## Pseudomonas putida PP_4100, Transcriptional regulator, Cro/CI family

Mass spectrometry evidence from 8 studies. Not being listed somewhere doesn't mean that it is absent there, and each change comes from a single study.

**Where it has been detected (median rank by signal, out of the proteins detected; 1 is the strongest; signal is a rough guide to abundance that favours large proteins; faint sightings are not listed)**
- cultured cells  no. 1200 of 2200 (6 studies, 700 to 2200)

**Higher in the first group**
- 0.5 uM PQQ vs DMSO, start-phase culture, in Pseudomonas putida KT2440 cells: 1.8x (n=4)
- 50 uM PQQ vs DMSO, start-phase culture, in Pseudomonas putida KT2440 cells: 2.9x (n=4)

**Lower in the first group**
- evolved strain LSM1 vs parental strain JE3692, both in glucose minimal medium, in cells of engineered Pseudomonas putida KT2440 strains: 6.4x (n=4)
- evolved strain LSM1 vs parental strain JE3692, both in high sugar mixture medium, in cells of engineered Pseudomonas putida KT2440 strains: quantified only in Parental sugar mix (n=4)
- 24 h vs 8 h in deepwell plates, in Pseudomonas putida KT2440 engineered strain 2595: 27x (n=3)
- 24 h vs 8 h in tubes, in Pseudomonas putida KT2440 engineered strain 2595: 3.3x (n=3)
- 48 h vs 8 h in tubes, in Pseudomonas putida KT2440 engineered strain 2595: quantified only in tube 8 h (n=3)
- gacA E197K and fabB L77P double mutant vs parental strain, both grown in 100 mM acetate, in genome-reduced Pseudomonas putida KT2440 SEM1.4 cells grown on acetate minimal medium: quantified only in Parental (n=4)